Title: Dmel\CG12121 (RE59932p) in Drosophila melanogaster

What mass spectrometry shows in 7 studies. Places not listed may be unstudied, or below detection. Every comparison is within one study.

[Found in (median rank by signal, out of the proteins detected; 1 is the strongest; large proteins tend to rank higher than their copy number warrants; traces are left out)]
- male accessory gland; #870 of 1500 (1 study)
- S2R+ cells; #1600 of 4200 (1 study)
- testis; #2900 of 5700 (1 study)
- prepupa; #3700 of 6900 (1 study)

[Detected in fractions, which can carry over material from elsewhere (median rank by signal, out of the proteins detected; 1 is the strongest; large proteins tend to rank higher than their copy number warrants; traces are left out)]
- Kc167 cells, nucleus; #800 of 3600 (1 study)
- S2 cells, lipid droplets; #940 of 4100 (1 study)

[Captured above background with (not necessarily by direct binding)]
- NeutrAvidin pull-downs of biotinylated proteins from fat body of Drosophila melanogaster larvae 6 h after wing imaginal disc ablation; Golgi Mgat2-TurboID vs cytosolic V5-TurboID labeling: 37× (n=3)
- NeutrAvidin pull-downs of biotinylated proteins from fat body of Drosophila melanogaster larvae 6 h after wing imaginal disc ablation; Golgi Mgat2-TurboID vs lacZ without TurboID: quantified only in Golgi Mgat2-TurboID (n=3)
- NeutrAvidin pull-downs of biotinylated proteins from fat body of Drosophila melanogaster larvae 0 h after wing imaginal disc ablation; Golgi Mgat2-TurboID vs cytosolic V5-TurboID labeling: 63× (n=3)
- NeutrAvidin pull-downs of biotinylated proteins from fat body of non-ablated Drosophila melanogaster larvae, sampled at the 0 h time point; Golgi Mgat2-TurboID vs lacZ without TurboID: quantified only in Golgi Mgat2-TurboID (n=3)